## Mycobacterium tuberculosis lpqW Probable monoacyl phosphatidylinositol tetramannoside-binding protein LpqW

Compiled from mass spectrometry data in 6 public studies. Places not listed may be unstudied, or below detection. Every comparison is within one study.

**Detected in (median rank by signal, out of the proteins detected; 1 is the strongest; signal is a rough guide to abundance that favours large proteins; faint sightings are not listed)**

* cultured cells: rank 1100 of 2100 (5 studies, 720 to 1400)

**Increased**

* acid stress pH 4.5 vs pH 6.5, in culture filtrate of Mycobacterium tuberculosis clinical isolate S169 cultures: 3.2× (n=3)

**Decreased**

* acid stress pH 4.5 vs pH 6.5, in cell lysate of Mycobacterium tuberculosis clinical isolate S169 cultures: 1.8× (n=3)